## Ubiquitin-conjugating enzyme E2 E3 (UBE2E3), Bos taurus [Q2T9X7]

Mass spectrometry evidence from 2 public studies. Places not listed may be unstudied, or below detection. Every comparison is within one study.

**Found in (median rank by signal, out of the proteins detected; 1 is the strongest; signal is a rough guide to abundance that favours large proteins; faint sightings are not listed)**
myoblasts — rank 740 of 4800 (1 study)
submandibular gland — rank 1400 of 3100 (1 study)

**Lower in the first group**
conventional differentiation medium vs undifferentiated myoblasts in myoblast medium [primary bovine myoblast lines derived from skeletal muscle and expanded in culture]: 1.9× (n=2)